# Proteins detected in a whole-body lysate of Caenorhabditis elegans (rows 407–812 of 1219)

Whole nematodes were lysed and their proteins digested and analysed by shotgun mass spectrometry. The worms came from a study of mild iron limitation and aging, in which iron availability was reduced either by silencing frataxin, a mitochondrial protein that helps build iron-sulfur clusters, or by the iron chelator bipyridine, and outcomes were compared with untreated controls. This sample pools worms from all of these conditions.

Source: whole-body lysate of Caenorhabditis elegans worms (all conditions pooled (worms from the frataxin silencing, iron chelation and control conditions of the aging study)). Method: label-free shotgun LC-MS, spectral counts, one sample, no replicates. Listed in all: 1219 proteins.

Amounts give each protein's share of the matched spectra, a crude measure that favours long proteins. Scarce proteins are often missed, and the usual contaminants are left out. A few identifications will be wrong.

sti-1, Stress-induced-phosphoprotein 1 [730 ppm]
alh-10, Aldehyde dehydrogenase domain-containing protein [730 ppm]
acdh-10, Probable medium-chain specific acyl-CoA dehydrogenase 10, mitochondrial [730 ppm]
acdh-7, Medium-chain specific acyl-CoA dehydrogenase, mitochondrial [730 ppm]
acbp-1, Acyl-CoA-binding protein homolog 1 [730 ppm]
C35B1.5, Thioredoxin domain-containing protein [730 ppm]
hprt-1, Hypoxanthine phosphoribosyltransferase [730 ppm]
dhs-25, (3R)-3-hydroxyacyl-CoA dehydrogenase [730 ppm]
B0272.3, Probable 3-hydroxyacyl-CoA dehydrogenase B0272.3 [730 ppm]
arf-5, ADP-ribosylation factor [730 ppm]
dut-1, dUTP diphosphatase [730 ppm]
usp-5, Ubiquitin carboxyl-terminal hydrolase [730 ppm]
hsp-4, Endoplasmic reticulum chaperone BiP homolog [730 ppm]
let-92, Serine/threonine-protein phosphatase 2A catalytic subunit [730 ppm]
mca-3, Calcium-transporting ATPase [730 ppm]
pbs-6, Proteasome subunit beta type-1 [730 ppm]
clu-1, Clustered mitochondria protein homolog [730 ppm]
gmps-1, Probable GMP synthase [glutamine-hydrolyzing] [730 ppm]
rpl-35A, Large ribosomal subunit protein eL33 [730 ppm]
rpl-30, Large ribosomal subunit protein eL30 [730 ppm]
ntfc-1, Cytosolic purine 5'-nucleotidase [730 ppm]
gale-1, UDP-glucose 4-epimerase [730 ppm]
hgo-1, Homogentisate 1,2-dioxygenase [730 ppm]
clec-87, C-type lectin domain-containing protein 87 [730 ppm]
rbm-3.2, RRM domain-containing protein [730 ppm]
pas-6, Proteasome subunit alpha type-1 [730 ppm]
dhs-3, Protein dhs-3 [660 ppm]
kin-3, Casein kinase II subunit alpha [660 ppm]
kin-2, cAMP-dependent protein kinase regulatory subunit [660 ppm]
K12H4.7, Putative serine protease K12H4.7 [660 ppm]
rpl-12, Large ribosomal subunit protein uL11 [660 ppm]
rps-17, Small ribosomal subunit protein eS17 [660 ppm]
ilys-5, lysozyme [660 ppm]
idhb-1, Probable isocitrate dehydrogenase [NAD] subunit beta, mitochondrial [660 ppm]
prps-1, ribose-phosphate diphosphokinase [660 ppm]
rad-23, UV excision repair protein RAD23 [660 ppm]
gtbp-1, Ras GTPase-activating protein-binding protein gtbp-1 [660 ppm]
F38B2.4, Adenylate kinase isoenzyme 1 [660 ppm]
rpl-17, Large ribosomal subunit protein uL22 [660 ppm]
rpl-13A, Large ribosomal subunit protein uL13 [660 ppm]
fkb-1, peptidylprolyl isomerase [660 ppm]
rpn-13, Proteasomal ubiquitin receptor ADRM1 homolog [660 ppm]
let-721, Electron transfer flavoprotein-ubiquinone oxidoreductase, mitochondrial [660 ppm]
tdo-2, Tryptophan 2,3-dioxygenase [660 ppm]
rps-28, Small ribosomal subunit protein eS28 [660 ppm]
cth-2, Putative cystathionine gamma-lyase 2 [660 ppm]
rps-14, Small ribosomal subunit protein uS11 [660 ppm]
iff-1, Eukaryotic translation initiation factor 5A-1 [660 ppm]
asp-3, Aspartic protease 3 [660 ppm]
CELE_W08E12.7, Peptidase M24 domain-containing protein [660 ppm]
C06A6.4, N-acyl-aliphatic-L-amino acid amidohydrolase [660 ppm]
erfa-3, Tr-type G domain-containing protein [660 ppm]
hars-1, Histidine--tRNA ligase [660 ppm]
C05C10.3, Probable succinyl-CoA:3-ketoacid coenzyme A transferase, mitochondrial [660 ppm]
emb-8, NADPH--cytochrome P450 reductase [660 ppm]
C01B10.3, Endonuclease/exonuclease/phosphatase family protein [660 ppm]
C27H6.8, MYG1 protein C27H6.8 [660 ppm]
csr-1, Piwi domain-containing protein [660 ppm]
lea-1, Plant Late Embryo Abundant (LEA) related [660 ppm]
CELE_Y71H2AM.11, Peptidase M20 dimerisation domain-containing protein [660 ppm]
cas-1, C-CAP/cofactor C-like domain-containing protein [660 ppm]
ifb-1, Intermediate filament protein ifb-1 [660 ppm]
F14E5.2, Golgi apparatus protein 1 homolog [660 ppm]
kars-1, Lysine--tRNA ligase [660 ppm]
dhs-28, SCP2 domain-containing protein [660 ppm]
lmn-1, Lamin-1 [660 ppm]
let-711, CCR4-NOT transcription complex subunit let-711 [660 ppm]
rpn-7, 26S proteasome non-ATPase regulatory subunit 6 [660 ppm]
gpdh-2, Probable glycerol-3-phosphate dehydrogenase 2 [660 ppm]
mcm-7, DNA replication licensing factor MCM7 [660 ppm]
mrp-5, Multidrug resistance-associated protein 5 [660 ppm]
elb-1, RNA polymerase II transcription factor SIII p18 subunit [660 ppm]
rpa-1, Probable replication factor A 73 kDa subunit [660 ppm]
nduv-2, Probable NADH dehydrogenase [ubiquinone] flavoprotein 2, mitochondrial [660 ppm]
CELE_Y47G6A.22, DeHydrogenases, Short chain [660 ppm]
gfi-1, ET module [660 ppm]
pas-5, Proteasome subunit alpha type-5 [660 ppm]
gpb-1, Guanine nucleotide-binding protein subunit beta-1 [580 ppm]
asp-5, Peptidase A1 domain-containing protein [580 ppm]
perm-4, PERMeable eggshell [580 ppm]
Y37D8A.2, Putative phospholipase B-like 1 [580 ppm]
sod-1, Superoxide dismutase [Cu-Zn] [580 ppm]
sucl-1, Succinate--CoA ligase [ADP/GDP-forming] subunit alpha, mitochondrial [580 ppm]
acs-5, Long-chain-fatty-acid--CoA ligase [580 ppm]
CELE_R05H5.3, protein-disulfide reductase [580 ppm]
B0250.5, Probable 3-hydroxyisobutyrate dehydrogenase, mitochondrial [580 ppm]
srlf-1, SXP/RAL-2 family protein Ani s 5-like cation-binding domain-containing protein [580 ppm]
rps-29, Small ribosomal subunit protein uS14 [580 ppm]
ftt-2, 14-3-3-like protein 2 [580 ppm]
rpl-9, Large ribosomal subunit protein uL6 [580 ppm]
rplp-1, Large ribosomal subunit protein P1 [580 ppm]
rpl-34, Large ribosomal subunit protein eL34 [580 ppm]
gln-6, glutamine synthetase [580 ppm]
dlst-1, Dihydrolipoyllysine-residue succinyltransferase component of 2-oxoglutarate dehydrogenase complex, mitochondrial [580 ppm]
paic-1, Probable multifunctional protein ADE2 [580 ppm]
trap-4, Translocon-associated protein subunit delta [580 ppm]
cpg-2, Chondroitin proteoglycan-2 [580 ppm]
pfn-3, Profilin-3 [580 ppm]
vha-16, V-type proton ATPase subunit [580 ppm]
asb-2, ATP synthase F(0) complex subunit B2, mitochondrial [580 ppm]
him-4, Hemicentin [580 ppm]
CELE_Y16B4A.2, Carboxypeptidase [580 ppm]
ruvb-1, RuvB-like 1 [580 ppm]
arp-1, Actin [580 ppm]
pas-3, Proteasome subunit alpha type-4 [580 ppm]
tcc-1, Ribosome-binding protein 1 [580 ppm]
mccc-1, Methylcrotonoyl-CoA carboxylase subunit alpha, mitochondrial [580 ppm]
nex-3, Annexin [580 ppm]
cah-4, Alpha-carbonic anhydrase domain-containing protein [580 ppm]
mars-1, Methionine--tRNA ligase, cytoplasmic [580 ppm]
F54D5.7, Probable glutaryl-CoA dehydrogenase, mitochondrial [580 ppm]
gst-5, Probable glutathione S-transferase 5 [580 ppm]
egl-4, cGMP-dependent protein kinase egl-4 [580 ppm]
bcat-1, Branched-chain-amino-acid aminotransferase, cytosolic [580 ppm]
ctsa-1.2, Serine carboxypeptidase ctsa-1.2 [580 ppm]
ctl-1, Catalase-2 [580 ppm]
gly-8, Probable N-acetylgalactosaminyltransferase 8 [580 ppm]
prdh-1, Proline dehydrogenase 1, mitochondrial [580 ppm]
CELE_F33D11.10, RNA helicase [580 ppm]
pfd-3, Probable prefoldin subunit 3 [580 ppm]
CELE_T09B4.8, Alanine--glyoxylate aminotransferase 2, mitochondrial [580 ppm]
txl-1, Thioredoxin-like protein [580 ppm]
CELE_F25E2.2, Abnormal cell migration protein 18-like fibronectin type I domain-containing protein [580 ppm]
plin-1, Perilipin-1 homolog [580 ppm]
npp-10, Nuclear pore complex protein Nup98-Nup96 [580 ppm]
dyn-1, Dynamin [580 ppm]
acdh-9, Isobutyryl-CoA dehydrogenase, mitochondrial [580 ppm]
odr-8, Ufm1-specific protease [580 ppm]
dhgd-1, D-2-hydroxyglutarate dehydrogenase, mitochondrial [580 ppm]
ivd-1, Isovaleryl-CoA dehydrogenase, mitochondrial [580 ppm]
acs-1, Medium-chain acyl-CoA ligase ACSF2, mitochondrial [580 ppm]
CELE_M57.2, Geranylgeranyl transferase type-2 subunit alpha [580 ppm]
ribo-1, Dolichyl-diphosphooligosaccharide--protein glycosyltransferase subunit 1 [580 ppm]
cpr-6, Cathepsin B-like cysteine proteinase 6 [580 ppm]
eif-3.L, Eukaryotic translation initiation factor 3 subunit L [580 ppm]
atic-1, Bifunctional purine biosynthesis protein ATIC [580 ppm]
hsp-75, Histidine kinase/HSP90-like ATPase domain-containing protein [580 ppm]
ears-1, glutamate--tRNA ligase [580 ppm]
atn-1, Alpha-actinin, sarcomeric [580 ppm]
CELE_T14G8.3, Hypoxia up-regulated protein 1 [580 ppm]
CELE_T04A8.7, 1,4-alpha-glucan branching enzyme [580 ppm]
CELE_F52B5.2, Protein kinase domain-containing protein [580 ppm]
ecps-1, Proteasome component Ecm29 N-terminal domain-containing protein [580 ppm]
B0395.3, Choline/carnitine acyltransferase domain-containing protein [580 ppm]
unc-78, Actin-interacting protein 1 [580 ppm]
ril-1, RNAi-Induced Longevity [510 ppm]
rps-26, Small ribosomal subunit protein eS26 [510 ppm]
cyc-1, Cytochrome c domain-containing protein [510 ppm]
rps-23, Small ribosomal subunit protein uS12 [510 ppm]
rplp-2.2, Large ribosomal subunit protein P2 [510 ppm]
inos-1, Inositol-3-phosphate synthase [510 ppm]
pbs-5, Proteasome subunit pbs-5 [510 ppm]
rps-27, Small ribosomal subunit protein eS27 [510 ppm]
ampd-1, AMP deaminase [510 ppm]
lec-6, Galectin [510 ppm]
CELE_T02H6.11, Cytochrome b-c1 complex subunit 7 [510 ppm]
rpl-27a, Large ribosomal subunit protein uL15 [510 ppm]
R53.4, Putative ATP synthase subunit f, mitochondrial [510 ppm]
zig-12, Ig-like domain-containing protein [510 ppm]
C23G10.2, RutC family protein C23G10.2 [510 ppm]
lec-9, Galectin [510 ppm]
F33H2.3, Acidic leucine-rich nuclear phosphoprotein 32-related protein 1 [510 ppm]
mlc-2, Myosin regulatory light chain 2 [510 ppm]
phb-2, Mitochondrial prohibitin complex protein 2 [510 ppm]
snr-2, Probable small nuclear ribonucleoprotein-associated protein B [510 ppm]
nars-1, Asparagine--tRNA ligase, cytoplasmic [510 ppm]
dhs-14, DeHydrogenases, Short chain [510 ppm]
CELE_F45D11.14, AAA domain-containing protein [510 ppm]
gln-5, glutamine synthetase [510 ppm]
kola-4, VWFA domain-containing protein [510 ppm]
qdpr-1, Dihydropteridine reductase [510 ppm]
lbp-9, Fatty acid-binding protein homolog 9 [510 ppm]
F09B12.3, Putative phospholipase B-like 2 [510 ppm]
ppw-1, Piwi domain-containing protein [510 ppm]
ldh-1, L-lactate dehydrogenase [510 ppm]
CELE_T24H7.2, Hypoxia up-regulated protein 1 [510 ppm]
CELE_T05H10.1, Ubiquitin carboxyl-terminal hydrolase 47 [510 ppm]
ddx-15, Pre-mRNA-splicing factor ATP-dependent RNA helicase ddx-15 [510 ppm]
haly-1, Histidine ammonia-lyase [510 ppm]
czw-1, Centromere/kinetochore protein zw10 homolog [510 ppm]
haao-1, 3-hydroxyanthranilate 3,4-dioxygenase [510 ppm]
vpr-1, Major sperm protein [510 ppm]
gyg-2, glycogenin glucosyltransferase [510 ppm]
nuo-2, NADH dehydrogenase [ubiquinone] iron-sulfur protein 3, mitochondrial [510 ppm]
umps-1, Uridine 5'-monophosphate synthase [510 ppm]
unc-15, Paramyosin [510 ppm]
eif-3.D, Eukaryotic translation initiation factor 3 subunit D [510 ppm]
lin-53, Probable histone-binding protein lin-53 [510 ppm]
CELE_F48E8.3, fumarate reductase (NADH) [510 ppm]
CELE_M106.3, Prostaglandin reductase 2 [510 ppm]
C01G6.3, Lipoprotein [510 ppm]
kynu-1, Kynureninase [510 ppm]
maoc-1, MaoC-like domain-containing protein [510 ppm]
dpf-4, Peptidase S9 prolyl oligopeptidase catalytic domain-containing protein [510 ppm]
gfat-1, glutamine--fructose-6-phosphate transaminase (isomerizing) [510 ppm]
pph-5, Serine/threonine-protein phosphatase 5 [510 ppm]
cpn-1, CPN-1 [510 ppm]
cap-1, F-actin-capping protein subunit alpha [510 ppm]
sod-2, Superoxide dismutase [Mn] 1, mitochondrial [510 ppm]
fubl-2, K Homology domain-containing protein [510 ppm]
CELE_F58B4.5, CHK kinase-like domain-containing protein [510 ppm]
CELE_VF13D12L.3, Malate dehydrogenase [510 ppm]
cpr-9, Peptidase C1A papain C-terminal domain-containing protein [510 ppm]
rars-1, Probable arginine--tRNA ligase, cytoplasmic [510 ppm]
F09E5.3, Putative deoxyribose-phosphate aldolase [510 ppm]
nuo-1, NADH dehydrogenase [ubiquinone] flavoprotein 1, mitochondrial [510 ppm]
alh-13, Probable delta-1-pyrroline-5-carboxylate synthase [510 ppm]
mlc-3, Myosin, essential light chain [510 ppm]
W03F9.1, Zinc finger protein ZPR1 homolog [510 ppm]
apy-1, Apyrase apy-1 [510 ppm]
eif-3.E, Eukaryotic translation initiation factor 3 subunit E [510 ppm]
fnta-1, Protein farnesyltransferase/geranylgeranyltransferase type-1 subunit alpha [510 ppm]
pptr-1, Serine/threonine-protein phosphatase 2A regulatory subunit pptr-1 [510 ppm]
idh-2, Isocitrate dehydrogenase [510 ppm]
erm-1, Moesin/ezrin/radixin homolog 1 [510 ppm]
pod-1, Coronin-7 [510 ppm]
cysl-3, Cysteine synthase 3 [510 ppm]
rab-11.1, Ras-related protein rab-11.1 [510 ppm]
sucl-2, Succinate--CoA ligase [510 ppm]
erfa-1, Eukaryotic peptide chain release factor subunit 1 [510 ppm]
isp-1, Cytochrome b-c1 complex subunit Rieske, mitochondrial [440 ppm]
chdp-1, Calponin homology domain-containing protein [440 ppm]
msp-32, Major sperm protein 32 [440 ppm]
F26H9.5, Probable phosphoserine aminotransferase [440 ppm]
CELE_F20G2.2, DeHydrogenases, Short chain [440 ppm]
let-767, Very-long-chain 3-oxooacyl-coA reductase let-767 [440 ppm]
pas-7, Proteasome subunit alpha type-3 [440 ppm]
daf-41, Co-chaperone protein daf-41 [440 ppm]
dpy-30, Dosage compensation protein dpy-30 [440 ppm]
rpl-35, Large ribosomal subunit protein uL29 [440 ppm]
CELE_F44E5.1, ATP synthase subunit e, mitochondrial [440 ppm]
pfkb-1.1, 6-phosphofructo-2-kinase domain-containing protein [440 ppm]
pfd-5, Probable prefoldin subunit 5 [440 ppm]
rpl-23A.2, Large ribosomal subunit protein uL23B [440 ppm]
vha-10, Probable V-type proton ATPase subunit G [440 ppm]
rpl-21, Large ribosomal subunit protein eL21 [440 ppm]
hmg-1.1, HMG box domain-containing protein [440 ppm]
pfd-2, Prefoldin subunit 2 [440 ppm]
CELE_R193.2, VWFA domain-containing protein [440 ppm]
let-630, Small ribosomal subunit protein mS39 [440 ppm]
cysl-1, Cysteine synthase 1 [440 ppm]
CELE_F52E1.14, ZP domain-containing protein [440 ppm]
CELE_ZK829.7, Enoyl reductase (ER) domain-containing protein [440 ppm]
clec-1, C-type lectin domain-containing protein [440 ppm]
ucr-2.2, Peptidase M16 N-terminal domain-containing protein [440 ppm]
CELE_R10H10.3, CUB domain-containing protein [440 ppm]
lbp-3, Fatty acid-binding protein homolog 3 [440 ppm]
nspg-10, Secreted protein [440 ppm]
acs-14, 4-coumarate--CoA ligase [440 ppm]
ech-4, Delta(3),Delta(2)-enoyl-CoA isomerase [440 ppm]
cpr-5, Cathepsin B-like cysteine proteinase 5 [440 ppm]
C16A3.5, NADH dehydrogenase [ubiquinone] 1 beta subcomplex subunit 9 [440 ppm]
cdc-37, Probable Hsp90 co-chaperone cdc37 [440 ppm]
gpx-2, Glutathione peroxidase 2 [440 ppm]
pfas-1, Probable phosphoribosylformylglycinamidine synthase [440 ppm]
ula-1, NEDD8-activating enzyme E1 regulatory subunit [440 ppm]
C14C10.5, Proteasome activator complex subunit 4 [440 ppm]
prp-19, Pre-mRNA-processing factor 19 [440 ppm]
ima-2, Importin subunit alpha-2 [440 ppm]
CELE_F55H12.4, DB domain-containing protein [440 ppm]
goa-1, Guanine nucleotide-binding protein G(o) subunit alpha [440 ppm]
T20B12.7, Anamorsin homolog [440 ppm]
cap-2, F-actin-capping protein subunit beta [440 ppm]
cnx-1, Calnexin [440 ppm]
rmd-1, Regulator of microtubule dynamics protein 1 [440 ppm]
prp-8, Pre-mRNA-splicing factor 8 homolog [440 ppm]
let-754, Adenylate kinase [440 ppm]
cars-1, Cysteine--tRNA ligase, cytoplasmic [440 ppm]
wago-4, Argonaute protein wago-4 [440 ppm]
idhg-1, Isocitrate dehydrogenase [440 ppm]
tin-13, Mitochondrial import inner membrane translocase subunit tim-13 [440 ppm]
lonp-1, Lon protease homolog, mitochondrial [440 ppm]
C29F7.3, UMP-CMP kinase 1 [440 ppm]
CELE_F17A9.5, NADH:flavin oxidoreductase/NADH oxidase N-terminal domain-containing protein [440 ppm]
pcn-1, Proliferating cell nuclear antigen [440 ppm]
nra-4, Nicotinic receptor-associated protein 4 [440 ppm]
sur-6, Serine/threonine-protein phosphatase 2A regulatory subunit sur-6 [440 ppm]
CELE_Y32F6A.5, Retinoid-inducible serine carboxypeptidase [440 ppm]
alh-3, 10-formyltetrahydrofolate dehydrogenase [440 ppm]
dsc-4, Microsomal triglyceride transfer protein homolog [440 ppm]
maph-1.2, Microtubule-associated protein futsch [440 ppm]
CELE_M142.5, AD domain-containing protein [440 ppm]
cey-3, CSD domain-containing protein [440 ppm]
got-2.1, Aspartate aminotransferase [440 ppm]
pfn-2, Profilin-2 [440 ppm]
hip-1, STI1 domain-containing protein [440 ppm]
CELE_F42A10.5, Protein CDV3 homolog [440 ppm]
nsun-2, tRNA (cytosine(34)-C(5))-methyltransferase [440 ppm]
clik-1, Calponin-like protein OV9M [440 ppm]
R102.4, Uncharacterized protein R102.4 [440 ppm]
marb-1, Isochorismatase domain-containing protein 1 [440 ppm]
acdh-1, Short/branched chain specific acyl-CoA dehydrogenase, mitochondrial [440 ppm]
gfm-1, Elongation factor G, mitochondrial [440 ppm]
arx-1, Actin-related protein 3 [440 ppm]
apb-1, AP complex subunit beta [440 ppm]
T22D1.3, Inosine-5'-monophosphate dehydrogenase [440 ppm]
cpi-2, Cystatin cpi-2 [440 ppm]
Y54F10AM.8, Putative phospholipase B-like 3 [440 ppm]
dbt-1, Lipoamide acyltransferase component of branched-chain alpha-keto acid dehydrogenase complex, mitochondrial [440 ppm]
rpa-2, Replication protein A C-terminal domain-containing protein [440 ppm]
drp-1, Dynamin-1-like protein drp-1 [440 ppm]
rmd-2, TPR_REGION domain-containing protein [440 ppm]
sec-24.2, Yeast SEC homolog [440 ppm]
eif-3.I, Eukaryotic translation initiation factor 3 subunit I [440 ppm]
tnt-2, Troponin T [440 ppm]
atp-4, ATP synthase-coupling factor 6, mitochondrial [360 ppm]
F37H8.5, GILT-like protein F37H8.5 [360 ppm]
ech-5, Enoyl-CoA hydratase, mitochondrial [360 ppm]
eif-6, Eukaryotic translation initiation factor 6 [360 ppm]
cope-1, Coatomer subunit epsilon [360 ppm]
cyc-2.1, Cytochrome c 2.1 [360 ppm]
ttr-51, Transthyretin-like family protein [360 ppm]
unc-87, Protein unc-87 [360 ppm]
fem-2, Protein phosphatase fem-2 [360 ppm]
uba-5, Ubiquitin-like modifier-activating enzyme 5 [360 ppm]
F58F12.1, ATP synthase subunit delta, mitochondrial [360 ppm]
sdhb-1, Succinate dehydrogenase [ubiquinone] iron-sulfur subunit, mitochondrial [360 ppm]
vig-1, Hyaluronan/mRNA-binding protein domain-containing protein [360 ppm]
eif-3.H, Eukaryotic translation initiation factor 3 subunit H [360 ppm]
tag-10, Protein TolB [360 ppm]
fat-2, Delta(12) fatty acid desaturase fat-2 [360 ppm]
yars-1, Tyrosine--tRNA ligase [360 ppm]
calu-1, Reticulocalbin-3 [360 ppm]
nova-1, K Homology domain-containing protein [360 ppm]
mup-2, Troponin T [360 ppm]
gsp-2, Serine/threonine-protein phosphatase PP1-beta [360 ppm]
tba-4, Tubulin alpha chain [360 ppm]
srlf-7, SXP/RAL-2 family protein Ani s 5-like cation-binding domain-containing protein [360 ppm]
sams-3, Probable S-adenosylmethionine synthase 3 [360 ppm]
gst-7, Probable glutathione S-transferase 7 [360 ppm]
arx-3, Actin-related protein 2/3 complex subunit [360 ppm]
alh-4, Aldehyde dehydrogenase [360 ppm]
CELE_Y43F8B.1, Prion-like-(Q/N-rich)-domain-bearing protein [360 ppm]
CELE_ZC247.1, 63 kDa sperm flagellar membrane protein [360 ppm]
gstk-1, Glutathione S-transferase kappa 1 [360 ppm]
plp-1, Transcriptional activator plp-1 [360 ppm]
icd-1, Transcription factor BTF3 homolog [360 ppm]
tfg-1, Protein tfg-1 [360 ppm]
tba-1, Tubulin alpha chain [360 ppm]
cyn-1, Peptidyl-prolyl cis-trans isomerase 1 [360 ppm]
CELE_D1086.3, T20D4.11-like domain-containing protein [360 ppm]
gut-2, U6 snRNA-associated Sm-like protein LSm2 [360 ppm]
snr-1, Small nuclear ribonucleoprotein Sm D3 [360 ppm]
ndua-5, Probable NADH dehydrogenase [ubiquinone] 1 alpha subcomplex subunit 5 [360 ppm]
spp-5, Saposin B-type domain-containing protein [360 ppm]
rpl-14, Large ribosomal subunit protein eL14 [360 ppm]
CELE_Y38E10A.22, Armadillo-type protein [360 ppm]
rpl-26, Large ribosomal subunit protein uL24 [360 ppm]
acdh-11, Acyl-CoA dehydrogenase family member 11 [360 ppm]
ndua-2, NADH dehydrogenase [ubiquinone] 1 alpha subcomplex subunit 2 [360 ppm]
far-6, Fatty-acid and retinol-binding protein 1 [360 ppm]
vha-20, Vacuolar H ATPase [360 ppm]
ubc-20, UBC core domain-containing protein [360 ppm]
CELE_E04F6.8, Cuticle protein [360 ppm]
vha-19, V-type proton ATPase subunit S1 [360 ppm]
CELE_Y53F4B.18, Amidase domain-containing protein [360 ppm]
lpd-5, NADH dehydrogenase [ubiquinone] iron-sulfur protein 4, mitochondrial [360 ppm]
ddp-1, Mitochondrial import inner membrane translocase subunit Tim8 [360 ppm]
Y92H12BR.3, Uncharacterized protein Y92H12BR.3 [360 ppm]
CELE_Y54H5A.2, Protein HGH1 homolog [360 ppm]
ubc-9, SUMO-conjugating enzyme UBC9 [360 ppm]
cif-1, COP9/Signalosome and eIF3 complex-shared subunit 1 [360 ppm]
cdr-4, CaDmium Responsive [360 ppm]
ubxn-6, UBX domain-containing protein 6 [360 ppm]
asp-2, Peptidase A1 domain-containing protein [360 ppm]
rpn-12, 26S proteasome non-ATPase regulatory subunit 8 [360 ppm]
CELE_R04F11.2, ATP synthase F(0) complex subunit e, mitochondrial [360 ppm]
ubc-18, Ubiquitin-conjugating enzyme E2 ubc-18 [360 ppm]
atx-2, Ataxin-2 homolog [360 ppm]
glb-1, Globin-like protein [360 ppm]
nud-1, Nuclear migration protein nudC [360 ppm]
F40A3.3, Phosphatidylethanolamine-binding protein homolog F40A3.3 [360 ppm]
mua-6, Intermediate filament protein ifa-2 [360 ppm]
lbp-7, Fatty acid-binding protein homolog 7 [360 ppm]
cbl-1, plant cystathionine gamma-synthase [360 ppm]
vha-5, V-type proton ATPase 116 kDa subunit a 2 [360 ppm]
cest-33, Esterase cest-33 [360 ppm]
copd-1, Probable coatomer subunit delta [360 ppm]
ugt-46, Putative UDP-glucuronosyltransferase ugt-46 [360 ppm]
sart-3, Spliceosome associated factor 3, U4/U6 recycling protein [360 ppm]
mthf-1, Probable methylenetetrahydrofolate reductase (NADPH) [360 ppm]
spp-10, Saposin B-type domain-containing protein [360 ppm]
lam-2, Laminin-like protein lam-2 [360 ppm]
snap-1, Alpha-soluble NSF attachment protein [360 ppm]
CELE_D1054.8, DeHydrogenases, Short chain [360 ppm]
ttx-7, Inositol monophosphatase ttx-7 [360 ppm]
ppm-1.A, Protein phosphatase ppm-1.A [360 ppm]
gcs-1, Glutamate--cysteine ligase [360 ppm]
acs-11, Fatty Acid CoA Synthetase family [360 ppm]
CELE_F17A9.4, NADH:flavin oxidoreductase/NADH oxidase N-terminal domain-containing protein [360 ppm]
nspg-9, DUF19 domain-containing protein [360 ppm]
skpo-1, Peroxidase skpo-1 [360 ppm]
ltah-1.2, Peptidase M1 leukotriene A4 hydrolase/aminopeptidase C-terminal domain-containing protein [360 ppm]
ges-1, Gut esterase 1 [360 ppm]
dars-1, Aspartate--tRNA ligase, cytoplasmic [360 ppm]
hrpk-1, Heterogeneous nuclear ribonucleoprotein K homolog [360 ppm]
tppp-1, Tubulin polymerization-promoting protein homolog [360 ppm]
sptl-1, Serine palmitoyltransferase 1 [360 ppm]
his-1, Histone H4 [360 ppm]
arx-2, Actin-related protein 2 [360 ppm]
pfd-6, Probable prefoldin subunit 6 [360 ppm]
kin-19, Casein kinase I isoform alpha [360 ppm]
ZK632.4, Probable mannose-6-phosphate isomerase [360 ppm]
mcm-6, DNA replication licensing factor mcm-6 [360 ppm]
R05D3.9/R05D3.10, Uncharacterized protein R05D3.9 [360 ppm]
hadb-1, Probable 3-ketoacyl-CoA thiolase [360 ppm]